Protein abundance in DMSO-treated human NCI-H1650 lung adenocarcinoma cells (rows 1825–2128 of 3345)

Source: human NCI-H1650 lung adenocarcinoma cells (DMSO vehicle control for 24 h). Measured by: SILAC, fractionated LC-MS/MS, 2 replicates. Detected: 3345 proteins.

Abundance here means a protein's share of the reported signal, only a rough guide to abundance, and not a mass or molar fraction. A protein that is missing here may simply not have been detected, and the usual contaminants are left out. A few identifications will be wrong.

| rank | gene | protein name | amount (ppm) | detected in |
| --- | --- | --- | --- | --- |
| 1825 | ELAC2 | Zinc phosphodiesterase ELAC protein 2 | 24 | 2/2 |
| 1826 | SEC24A | Protein transport protein Sec24A | 24 | 2/2 |
| 1827 | SUN1 | SUN domain-containing protein 1 | 24 | 2/2 |
| 1828 | CAST | Calpastatin | 24 | 2/2 |
| 1829 | NUP43 | Nucleoporin Nup43 | 24 | 2/2 |
| 1830 | NAE1 | NEDD8-activating enzyme E1 regulatory subunit | 24 | 2/2 |
| 1831 | COX17 | Cytochrome c oxidase copper chaperone | 24 | 2/2 |
| 1832 | CAP2 | Adenylyl cyclase-associated protein 2 | 24 | 2/2 |
| 1833 | NFU1 | NFU1 iron-sulfur cluster scaffold homolog, mitochondrial | 24 | 2/2 |
| 1834 | EEF1E1 | Eukaryotic translation elongation factor 1 epsilon-1 | 24 | 2/2 |
| 1835 | DDAH1 | N(G),N(G)-dimethylarginine dimethylaminohydrolase 1 | 24 | 2/2 |
| 1836 | PPP2R1B | Serine/threonine-protein phosphatase 2A 65 kDa regulatory subunit A beta isoform | 23 | 2/2 |
| 1837 | SEC16A | Protein transport protein Sec16A | 23 | 2/2 |
| 1838 | ALDOC | Fructose-bisphosphate aldolase C | 23 | 2/2 |
| 1839 | SRPK2 | SRSF protein kinase 2 | 23 | 2/2 |
| 1840 | ABCD3 | ATP-binding cassette sub-family D member 3 | 23 | 2/2 |
| 1841 | UBXN7 | UBX domain-containing protein 7 | 23 | 2/2 |
| 1842 | MLEC | Malectin | 23 | 2/2 |
| 1843 | ILKAP | Integrin-linked kinase-associated serine/threonine phosphatase 2C | 23 | 2/2 |
| 1844 | ADD1 | Alpha-adducin | 23 | 2/2 |
| 1845 | CSTF3 | Cleavage stimulation factor subunit 3 | 23 | 2/2 |
| 1846 | ZNRD2 | Protein ZNRD2 | 23 | 2/2 |
| 1847 | CCDC50 | Coiled-coil domain-containing protein 50 | 23 | 2/2 |
| 1848 | OPA1 | Dynamin-like GTPase OPA1, mitochondrial | 23 | 2/2 |
| 1849 | IDI1 | Isopentenyl-diphosphate Delta-isomerase 1 | 23 | 2/2 |
| 1850 | HERC4 | Probable E3 ubiquitin-protein ligase HERC4 | 23 | 1/2 |
| 1851 | SPTLC1 | Serine palmitoyltransferase 1 | 23 | 2/2 |
| 1852 | TMEM245 | Transmembrane protein 245 | 23 | 2/2 |
| 1853 | ACIN1 | Apoptotic chromatin condensation inducer in the nucleus | 23 | 2/2 |
| 1854 | PRR14L | Protein PRR14L | 23 | 2/2 |
| 1855 | VPS4B | Vacuolar protein sorting-associated protein 4B | 23 | 2/2 |
| 1856 | DCUN1D1 | DCN1-like protein 1 | 23 | 2/2 |
| 1857 | SCOC | Short coiled-coil protein | 23 | 2/2 |
| 1858 | GOLPH3 | Golgi phosphoprotein 3 | 23 | 2/2 |
| 1859 | SLC4A1AP | Kanadaptin | 23 | 2/2 |
| 1860 | PCNP | PEST proteolytic signal-containing nuclear protein | 23 | 2/2 |
| 1861 | NCDN | Neurochondrin | 23 | 2/2 |
| 1862 | ARID1A | AT-rich interactive domain-containing protein 1A | 23 | 2/2 |
| 1863 | GNAQ | Guanine nucleotide-binding protein G(q) subunit alpha | 23 | 2/2 |
| 1864 | TMEM205 | Transmembrane protein 205 | 23 | 2/2 |
| 1865 | RCN2 | Reticulocalbin-2 | 23 | 2/2 |
| 1866 | ORMDL1/ORMDL2 | ORM1-like protein 1 | 23 | 2/2 |
| 1867 | PDCD10 | Programmed cell death protein 10 | 23 | 2/2 |
| 1868 | PTGES2 | Prostaglandin E synthase 2 | 23 | 2/2 |
| 1869 | HSPA4L | Heat shock 70 kDa protein 4L | 23 | 2/2 |
| 1870 | EIF2AK2 | Interferon-induced, double-stranded RNA-activated protein kinase | 22 | 2/2 |
| 1871 | S100A4 | Protein S100-A4 | 22 | 2/2 |
| 1872 | SAP18 | Histone deacetylase complex subunit SAP18 | 22 | 2/2 |
| 1873 | GIPC1 | PDZ domain-containing protein GIPC1 | 22 | 2/2 |
| 1874 | DIS3 | Exosome complex exonuclease RRP44 | 22 | 2/2 |
| 1875 | RAB34 | Ras-related protein Rab-34 | 22 | 2/2 |
| 1876 | MPDU1 | Mannose-P-dolichol utilization defect 1 protein | 22 | 2/2 |
| 1877 | ARFGAP2 | ADP-ribosylation factor GTPase-activating protein 2 | 22 | 2/2 |
| 1878 | SUCLA2 | Succinate--CoA ligase [ADP-forming] subunit beta, mitochondrial | 22 | 2/2 |
| 1879 | EMC2 | ER membrane protein complex subunit 2 | 22 | 2/2 |
| 1880 | FKBP9 | Peptidyl-prolyl cis-trans isomerase FKBP9 | 22 | 2/2 |
| 1881 | NUDT1 | Oxidized purine nucleoside triphosphate hydrolase | 22 | 2/2 |
| 1882 | PELP1 | Proline-, glutamic acid- and leucine-rich protein 1 | 22 | 2/2 |
| 1883 | SOD2 | Superoxide dismutase [Mn], mitochondrial | 22 | 2/2 |
| 1884 | IGFBP3 | Insulin-like growth factor-binding protein 3 | 22 | 2/2 |
| 1885 | HSPA13 | Heat shock 70 kDa protein 13 | 22 | 2/2 |
| 1886 | FAM114A2 | Protein FAM114A2 | 22 | 2/2 |
| 1887 | CDK4 | Cyclin-dependent kinase 4 | 22 | 2/2 |
| 1888 | TSC22D1 | TSC22 domain family protein 1 | 22 | 2/2 |
| 1889 | PSPH | Phosphoserine phosphatase | 22 | 2/2 |
| 1890 | MIX23 | Protein MIX23 | 22 | 2/2 |
| 1891 | SDCBP | Syntenin-1 | 22 | 2/2 |
| 1892 | PALS2 | Protein PALS2 | 22 | 2/2 |
| 1893 | ARHGEF2 | Rho guanine nucleotide exchange factor 2 | 22 | 2/2 |
| 1894 | HEATR1 | HEAT repeat-containing protein 1 | 22 | 2/2 |
| 1895 | QDPR | Dihydropteridine reductase | 22 | 2/2 |
| 1896 | ALPP | Alkaline phosphatase, placental type | 22 | 2/2 |
| 1897 | CLPX | ATP-dependent clpX-like chaperone, mitochondrial | 21 | 2/2 |
| 1898 | FIP1L1 | Pre-mRNA 3'-end-processing factor FIP1 | 21 | 2/2 |
| 1899 | GSTM3 | Glutathione S-transferase Mu 3 | 21 | 2/2 |
| 1900 | ACOT2/ACOT1 | Acyl-coenzyme A thioesterase 2, mitochondrial | 21 | 2/2 |
| 1901 | COMMD9 | COMM domain-containing protein 9 | 21 | 2/2 |
| 1902 | SNAP29 | Synaptosomal-associated protein 29 | 21 | 2/2 |
| 1903 | USP15 | Ubiquitin carboxyl-terminal hydrolase 15 | 21 | 2/2 |
| 1904 | DRG2 | Developmentally-regulated GTP-binding protein 2 | 21 | 2/2 |
| 1905 | NAA25 | N-alpha-acetyltransferase 25, NatB auxiliary subunit | 21 | 2/2 |
| 1906 | GPHN | Gephyrin | 21 | 2/2 |
| 1907 | IMPA1 | Inositol monophosphatase 1 | 21 | 2/2 |
| 1908 | NMD3 | 60S ribosomal export protein NMD3 | 21 | 2/2 |
| 1909 | CLIC3 | Chloride intracellular channel protein 3 | 21 | 2/2 |
| 1910 | OSBPL9 | Oxysterol-binding protein-related protein 9 | 21 | 2/2 |
| 1911 | ITCH | E3 ubiquitin-protein ligase Itchy homolog | 21 | 2/2 |
| 1912 | TOR1B | Torsin-1B | 21 | 2/2 |
| 1913 | PHAX | Phosphorylated adapter RNA export protein | 21 | 2/2 |
| 1914 | GSTK1 | Glutathione S-transferase kappa 1 | 21 | 2/2 |
| 1915 | RBM42 | RNA-binding protein 42 | 21 | 2/2 |
| 1916 | GSK3B | Glycogen synthase kinase-3 beta | 21 | 2/2 |
| 1917 | MYO1E | Unconventional myosin-Ie | 21 | 2/2 |
| 1918 | EMC7 | Endoplasmic reticulum membrane protein complex subunit 7 | 21 | 2/2 |
| 1919 | RPL29 | Large ribosomal subunit protein eL29 | 21 | 2/2 |
| 1920 | ATP6V0D1 | V-type proton ATPase subunit d 1 | 21 | 2/2 |
| 1921 | PURA | Transcriptional activator protein Pur-alpha | 21 | 2/2 |
| 1922 | C12orf57 | Protein C10 | 21 | 2/2 |
| 1923 | MRE11 | Double-strand break repair protein MRE11 | 21 | 2/2 |
| 1924 | NUP88 | Nuclear pore complex protein Nup88 | 21 | 2/2 |
| 1925 | COL5A2 | Collagen alpha-2(V) chain | 21 | 2/2 |
| 1926 | GET4 | Golgi to ER traffic protein 4 homolog | 21 | 2/2 |
| 1927 | WASHC5 | WASH complex subunit 5 | 21 | 2/2 |
| 1928 | DNAJC11 | DnaJ homolog subfamily C member 11 | 21 | 2/2 |
| 1929 | ERAP1 | Endoplasmic reticulum aminopeptidase 1 | 21 | 2/2 |
| 1930 | CIAO1 | Probable cytosolic iron-sulfur protein assembly protein CIAO1 | 20 | 2/2 |
| 1931 | BID | BH3-interacting domain death agonist | 20 | 2/2 |
| 1932 | AUP1 | Lipid droplet-regulating VLDL assembly factor AUP1 | 20 | 2/2 |
| 1933 | SLK | STE20-like serine/threonine-protein kinase | 20 | 2/2 |
| 1934 | TMTC3 | Protein O-mannosyl-transferase TMTC3 | 20 | 2/2 |
| 1935 | AMPD2 | AMP deaminase 2 | 20 | 2/2 |
| 1936 | CNOT2 | CCR4-NOT transcription complex subunit 2 | 20 | 2/2 |
| 1937 | KIF2C | Kinesin-like protein KIF2C | 20 | 2/2 |
| 1938 | RBM17 | Splicing factor 45 | 20 | 2/2 |
| 1939 | DDX47 | Probable ATP-dependent RNA helicase DDX47 | 20 | 2/2 |
| 1940 | KIF4A/KIF4B | Chromosome-associated kinesin KIF4A | 20 | 2/2 |
| 1941 | OSTF1 | Osteoclast-stimulating factor 1 | 20 | 2/2 |
| 1942 | TUBG1/TUBG2 | Tubulin gamma-1 chain | 20 | 2/2 |
| 1943 | BAZ1B | Tyrosine-protein kinase BAZ1B | 20 | 2/2 |
| 1944 | SRC | Proto-oncogene tyrosine-protein kinase Src | 20 | 2/2 |
| 1945 | SDF2 | Stromal cell-derived factor 2 | 20 | 2/2 |
| 1946 | POLR2C | DNA-directed RNA polymerase II subunit RPB3 | 20 | 2/2 |
| 1947 | ARFGEF2 | Brefeldin A-inhibited guanine nucleotide-exchange protein 2 | 20 | 2/2 |
| 1948 | BPNT1 | 3'(2'),5'-bisphosphate nucleotidase 1 | 20 | 2/2 |
| 1949 | STX12 | Syntaxin-12 | 20 | 2/2 |
| 1950 | PPP1R7 | Protein phosphatase 1 regulatory subunit 7 | 20 | 2/2 |
| 1951 | RABGGTB | Geranylgeranyl transferase type-2 subunit beta | 20 | 2/2 |
| 1952 | SMG9 | Nonsense-mediated mRNA decay factor SMG9 | 20 | 2/2 |
| 1953 | MRPS34 | Small ribosomal subunit protein mS34 | 20 | 2/2 |
| 1954 | NDUFA8 | NADH dehydrogenase [ubiquinone] 1 alpha subcomplex subunit 8 | 20 | 2/2 |
| 1955 | DDX41 | Probable ATP-dependent RNA helicase DDX41 | 20 | 2/2 |
| 1956 | PDCL3 | Phosducin-like protein 3 | 20 | 2/2 |
| 1957 | EIF2B1 | Translation initiation factor eIF2B subunit alpha | 20 | 2/2 |
| 1958 | UROD | Uroporphyrinogen decarboxylase | 20 | 2/2 |
| 1959 | ATAD1 | Outer mitochondrial transmembrane helix translocase | 19 | 2/2 |
| 1960 | HEBP1 | Heme-binding protein 1 | 19 | 2/2 |
| 1961 | ENY2 | Transcription and mRNA export factor ENY2 | 19 | 2/2 |
| 1962 | NDUFB9 | NADH dehydrogenase [ubiquinone] 1 beta subcomplex subunit 9 | 19 | 2/2 |
| 1963 | MRRF | Ribosome-recycling factor, mitochondrial | 19 | 2/2 |
| 1964 | CTBP2 | C-terminal-binding protein 2 | 19 | 2/2 |
| 1965 | FMR1 | Fragile X messenger ribonucleoprotein 1 | 19 | 2/2 |
| 1966 | SRA1 | Steroid receptor RNA activator 1 | 19 | 2/2 |
| 1967 | RPL22L1 | Ribosomal protein eL22-like | 19 | 2/2 |
| 1968 | UBE2O | (E3-independent) E2 ubiquitin-conjugating enzyme | 19 | 2/2 |
| 1969 | MARCKSL1 | MARCKS-related protein | 19 | 2/2 |
| 1970 | RANBP3 | Ran-binding protein 3 | 19 | 2/2 |
| 1971 | HGS | Hepatocyte growth factor-regulated tyrosine kinase substrate | 19 | 2/2 |
| 1972 | NIFK | MKI67 FHA domain-interacting nucleolar phosphoprotein | 19 | 2/2 |
| 1973 | NUP160 | Nuclear pore complex protein Nup160 | 19 | 2/2 |
| 1974 | HMOX1 | Heme oxygenase 1 | 19 | 2/2 |
| 1975 | HTATSF1 | 17S U2 SnRNP complex component HTATSF1 | 19 | 2/2 |
| 1976 | PTGR1 | Prostaglandin reductase 1 | 19 | 2/2 |
| 1977 | RAB31 | Ras-related protein Rab-31 | 19 | 2/2 |
| 1978 | EXOSC2 | Exosome complex component RRP4 | 19 | 2/2 |
| 1979 | UACA | Uveal autoantigen with coiled-coil domains and ankyrin repeats | 19 | 2/2 |
| 1980 | COA3 | Cytochrome c oxidase assembly factor 3 homolog, mitochondrial | 19 | 2/2 |
| 1981 | GNPNAT1 | Glucosamine 6-phosphate N-acetyltransferase | 19 | 2/2 |
| 1982 | NUP35 | Nucleoporin NUP35 | 19 | 2/2 |
| 1983 | AP1S1 | AP-1 complex subunit sigma-1A | 19 | 2/2 |
| 1984 | IMP3 | U3 small nucleolar ribonucleoprotein protein IMP3 | 19 | 2/2 |
| 1985 | PRPF38A | Pre-mRNA-splicing factor 38A | 19 | 2/2 |
| 1986 | MVD | Diphosphomevalonate decarboxylase | 19 | 2/2 |
| 1987 | COX5B | Cytochrome c oxidase subunit 5B, mitochondrial | 19 | 2/2 |
| 1988 | XPO5 | Exportin-5 | 19 | 2/2 |
| 1989 | POLR1C | DNA-directed RNA polymerases I and III subunit RPAC1 | 19 | 2/2 |
| 1990 | PKN2 | Serine/threonine-protein kinase N2 | 19 | 2/2 |
| 1991 | SCRIB | Protein scribble homolog | 19 | 2/2 |
| 1992 | ZW10 | Centromere/kinetochore protein zw10 homolog | 19 | 2/2 |
| 1993 | TP53BP1 | TP53-binding protein 1 | 19 | 2/2 |
| 1994 | NUP98 | Nuclear pore complex protein Nup98-Nup96 | 19 | 2/2 |
| 1995 | RAB5A | Ras-related protein Rab-5A | 19 | 2/2 |
| 1996 | HDDC2 | 5'-deoxynucleotidase HDDC2 | 19 | 2/2 |
| 1997 | WDR36 | WD repeat-containing protein 36 | 19 | 2/2 |
| 1998 | ATXN2 | Ataxin-2 | 19 | 2/2 |
| 1999 | GSR | Glutathione reductase, mitochondrial | 19 | 2/2 |
| 2000 | YME1L1 | ATP-dependent zinc metalloprotease YME1L1 | 19 | 2/2 |
| 2001 | PTPN13 | Tyrosine-protein phosphatase non-receptor type 13 | 18 | 2/2 |
| 2002 | ELOVL5 | Very long chain fatty acid elongase 5 | 18 | 2/2 |
| 2003 | RTF1 | RNA polymerase-associated protein RTF1 homolog | 18 | 2/2 |
| 2004 | RBM4/RBM4B | RNA-binding protein 4 | 18 | 2/2 |
| 2005 | LGALS3BP | Galectin-3-binding protein | 18 | 2/2 |
| 2006 | NIF3L1 | NIF3-like protein 1 | 18 | 2/2 |
| 2007 | DAP3 | Small ribosomal subunit protein mS29 | 18 | 2/2 |
| 2008 | MME | Neprilysin | 18 | 2/2 |
| 2009 | UBE2G1 | Ubiquitin-conjugating enzyme E2 G1 | 18 | 2/2 |
| 2010 | RBM27 | RNA-binding protein 27 | 18 | 2/2 |
| 2011 | CEP170 | Centrosomal protein of 170 kDa | 18 | 2/2 |
| 2012 | UBE3A | Ubiquitin-protein ligase E3A | 18 | 2/2 |
| 2013 | GTF2F1 | General transcription factor IIF subunit 1 | 18 | 2/2 |
| 2014 | RFC5 | Replication factor C subunit 5 | 18 | 2/2 |
| 2015 | DR1 | Protein Dr1 | 18 | 2/2 |
| 2016 | MARCHF5 | E3 ubiquitin-protein ligase MARCHF5 | 18 | 2/2 |
| 2017 | DLG1 | Disks large homolog 1 | 18 | 2/2 |
| 2018 | BPNT2 | Golgi-resident adenosine 3',5'-bisphosphate 3'-phosphatase | 18 | 2/2 |
| 2019 | PUS7 | Pseudouridylate synthase 7 homolog | 18 | 2/2 |
| 2020 | YIPF5 | Protein YIPF5 | 18 | 2/2 |
| 2021 | MYH8 | Myosin-8 | 18 | 2/2 |
| 2022 | HTRA2 | Serine protease HTRA2, mitochondrial | 18 | 2/2 |
| 2023 | RAB5B | Ras-related protein Rab-5B | 18 | 2/2 |
| 2024 | EML4 | Echinoderm microtubule-associated protein-like 4 | 18 | 2/2 |
| 2025 | MRPL15 | Large ribosomal subunit protein uL15m | 18 | 2/2 |
| 2026 | LNPEP | Leucyl-cystinyl aminopeptidase | 18 | 2/2 |
| 2027 | NGDN | Neuroguidin | 18 | 2/2 |
| 2028 | NIBAN1 | Protein Niban 1 | 18 | 2/2 |
| 2029 | MTA1 | Metastasis-associated protein MTA1 | 18 | 2/2 |
| 2030 | LUC7L | Putative RNA-binding protein Luc7-like 1 | 18 | 2/2 |
| 2031 | CPOX | Oxygen-dependent coproporphyrinogen-III oxidase, mitochondrial | 18 | 2/2 |
| 2032 | ARIH1 | E3 ubiquitin-protein ligase ARIH1 | 18 | 2/2 |
| 2033 | LSM14A | Protein LSM14 homolog A | 17 | 2/2 |
| 2034 | EXOSC10 | Exosome complex component 10 | 17 | 2/2 |
| 2035 | NUP37 | Nucleoporin Nup37 | 17 | 2/2 |
| 2036 | MRPS22 | Small ribosomal subunit protein mS22 | 17 | 2/2 |
| 2037 | IST1 | IST1 homolog | 17 | 2/2 |
| 2038 | POFUT2 | GDP-fucose protein O-fucosyltransferase 2 | 17 | 2/2 |
| 2039 | BYSL | Bystin | 17 | 2/2 |
| 2040 | CCDC86 | Coiled-coil domain-containing protein 86 | 17 | 2/2 |
| 2041 | PTK2 | Focal adhesion kinase 1 | 17 | 2/2 |
| 2042 | KIF2A | Kinesin-like protein KIF2A | 17 | 2/2 |
| 2043 | NUP85 | Nuclear pore complex protein Nup85 | 17 | 2/2 |
| 2044 | ALDH3A2 | Aldehyde dehydrogenase family 3 member A2 | 17 | 2/2 |
| 2045 | TIGAR | Fructose-2,6-bisphosphatase TIGAR | 17 | 2/2 |
| 2046 | RAVER1 | Ribonucleoprotein PTB-binding 1 | 17 | 2/2 |
| 2047 | RNF114 | E3 ubiquitin-protein ligase RNF114 | 17 | 2/2 |
| 2048 | CUL5 | Cullin-5 | 17 | 2/2 |
| 2049 | THOC6 | THO complex subunit 6 | 17 | 2/2 |
| 2050 | NT5E | 5'-nucleotidase | 17 | 2/2 |
| 2051 | TBRG4 | FAST kinase domain-containing protein 4 | 17 | 2/2 |
| 2052 | ITGA1 | Integrin alpha-1 | 17 | 2/2 |
| 2053 | MOV10 | Helicase MOV-10 | 17 | 2/2 |
| 2054 | GOPC | Golgi-associated PDZ and coiled-coil motif-containing protein | 17 | 2/2 |
| 2055 | EIF2B5 | Translation initiation factor eIF2B subunit epsilon | 17 | 2/2 |
| 2056 | NDUFA10 | NADH dehydrogenase [ubiquinone] 1 alpha subcomplex subunit 10, mitochondrial | 17 | 2/2 |
| 2057 | KIF20A | Kinesin-like protein KIF20A | 17 | 2/2 |
| 2058 | POLR2L | DNA-directed RNA polymerases I, II, and III subunit RPABC5 | 17 | 2/2 |
| 2059 | SMCHD1 | Structural maintenance of chromosomes flexible hinge domain-containing protein 1 | 17 | 2/2 |
| 2060 | COPS7B | COP9 signalosome complex subunit 7b | 17 | 2/2 |
| 2061 | ME1 | NADP-dependent malic enzyme | 17 | 2/2 |
| 2062 | SUPT4H1 | Transcription elongation factor SPT4 | 17 | 2/2 |
| 2063 | SPC24 | Kinetochore protein Spc24 | 17 | 2/2 |
| 2064 | GPX8 | Probable glutathione peroxidase 8 | 17 | 2/2 |
| 2065 | KIF11 | Kinesin-like protein KIF11 | 17 | 2/2 |
| 2066 | SEC63 | Translocation protein SEC63 homolog | 17 | 2/2 |
| 2067 | BAX | Apoptosis regulator BAX | 17 | 2/2 |
| 2068 | NUBP2 | Cytosolic Fe-S cluster assembly factor NUBP2 | 17 | 2/2 |
| 2069 | ACAD9 | Complex I assembly factor ACAD9, mitochondrial | 17 | 2/2 |
| 2070 | RAB3GAP1 | Rab3 GTPase-activating protein catalytic subunit | 17 | 2/2 |
| 2071 | EPN1 | Epsin-1 | 17 | 2/2 |
| 2072 | GIGYF2 | GRB10-interacting GYF protein 2 | 17 | 2/2 |
| 2073 | BAG2 | BAG family molecular chaperone regulator 2 | 17 | 2/2 |
| 2074 | KPNA1 | Importin subunit alpha-5 | 17 | 2/2 |
| 2075 | STK3 | Serine/threonine-protein kinase 3 | 17 | 2/2 |
| 2076 | INTS3 | Integrator complex subunit 3 | 17 | 2/2 |
| 2077 | ZC3H4 | Zinc finger CCCH domain-containing protein 4 | 17 | 2/2 |
| 2078 | MRC2 | C-type mannose receptor 2 | 16 | 2/2 |
| 2079 | AAK1 | AP2-associated protein kinase 1 | 16 | 2/2 |
| 2080 | SMAP | Small acidic protein | 16 | 2/2 |
| 2081 | AP3B1 | AP-3 complex subunit beta-1 | 16 | 2/2 |
| 2082 | EPDR1 | Mammalian ependymin-related protein 1 | 16 | 2/2 |
| 2083 | KCTD5 | BTB/POZ domain-containing protein KCTD5 | 16 | 2/2 |
| 2084 | SLC16A3 | Monocarboxylate transporter 4 | 16 | 2/2 |
| 2085 | RPS27 | Small ribosomal subunit protein eS27 | 16 | 2/2 |
| 2086 | PTBP2 | Polypyrimidine tract-binding protein 2 | 16 | 2/2 |
| 2087 | HLA-B | HLA class I histocompatibility antigen, B alpha chain | 16 | 2/2 |
| 2088 | SZRD1 | SUZ RNA-binding domain-containing | 16 | 2/2 |
| 2089 | CD2BP2 | CD2 antigen cytoplasmic tail-binding protein 2 | 16 | 2/2 |
| 2090 | FAM3C | Protein FAM3C | 16 | 2/2 |
| 2091 | HEXB | Beta-hexosaminidase subunit beta | 16 | 2/2 |
| 2092 | ELOVL1 | Very long chain fatty acid elongase 1 | 16 | 2/2 |
| 2093 | DENND2B | DENN domain-containing protein 2B | 16 | 2/2 |
| 2094 | FHL3 | Four and a half LIM domains protein 3 | 16 | 2/2 |
| 2095 | WASHC4 | WASH complex subunit 4 | 16 | 2/2 |
| 2096 | SEC24B | Protein transport protein Sec24B | 16 | 2/2 |
| 2097 | LGMN | Legumain | 16 | 2/2 |
| 2098 | CCT6B | T-complex protein 1 subunit zeta-2 | 16 | 2/2 |
| 2099 | AP3M1 | AP-3 complex subunit mu-1 | 16 | 2/2 |
| 2100 | SAMHD1 | Deoxynucleoside triphosphate triphosphohydrolase SAMHD1 | 16 | 2/2 |
| 2101 | RGS10 | Regulator of G-protein signaling 10 | 16 | 2/2 |
| 2102 | DRAP1 | Dr1-associated corepressor | 16 | 2/2 |
| 2103 | S100A13 | Protein S100-A13 | 16 | 2/2 |
| 2104 | GID8 | Glucose-induced degradation protein 8 homolog | 16 | 2/2 |
| 2105 | ENDOD1 | Endonuclease domain-containing 1 protein | 16 | 2/2 |
| 2106 | UQCRB | Cytochrome b-c1 complex subunit 7 | 16 | 2/2 |
| 2107 | TIMM23 | Mitochondrial import inner membrane translocase subunit Tim23 | 16 | 2/2 |
| 2108 | MRPL37 | Large ribosomal subunit protein mL37 | 16 | 2/2 |
| 2109 | DNTTIP2 | Deoxynucleotidyltransferase terminal-interacting protein 2 | 16 | 2/2 |
| 2110 | MAK16 | Protein MAK16 homolog | 16 | 2/2 |
| 2111 | TTC1 | Tetratricopeptide repeat protein 1 | 16 | 2/2 |
| 2112 | NDUFB5 | NADH dehydrogenase [ubiquinone] 1 beta subcomplex subunit 5, mitochondrial | 16 | 2/2 |
| 2113 | SMARCB1 | SWI/SNF-related matrix-associated actin-dependent regulator of chromatin subfamily B member 1 | 16 | 2/2 |
| 2114 | PWP1 | Periodic tryptophan protein 1 homolog | 16 | 2/2 |
| 2115 | PON2 | Serum paraoxonase/arylesterase 2 | 16 | 2/2 |
| 2116 | RAP1A | Ras-related protein Rap-1A | 16 | 2/2 |
| 2117 | TAB1 | TGF-beta-activated kinase 1 and MAP3K7-binding protein 1 | 15 | 2/2 |
| 2118 | UNC45A | Protein unc-45 homolog A | 15 | 2/2 |
| 2119 | CNP | 2',3'-cyclic-nucleotide 3'-phosphodiesterase | 15 | 2/2 |
| 2120 | PTGIS | Prostacyclin synthase | 15 | 2/2 |
| 2121 | EMC3 | ER membrane protein complex subunit 3 | 15 | 2/2 |
| 2122 | WDR26 | WD repeat-containing protein 26 | 15 | 2/2 |
| 2123 | ERLIN2 | Erlin-2 | 15 | 2/2 |
| 2124 | HOOK3 | Protein Hook homolog 3 | 15 | 2/2 |
| 2125 | NDUFA5 | NADH dehydrogenase [ubiquinone] 1 alpha subcomplex subunit 5 | 15 | 2/2 |
| 2126 | RIC8A | Chaperone Ric-8A | 15 | 2/2 |
| 2127 | PAWR | PRKC apoptosis WT1 regulator protein | 15 | 2/2 |
| 2128 | RDH11 | Retinol dehydrogenase 11 | 15 | 2/2 |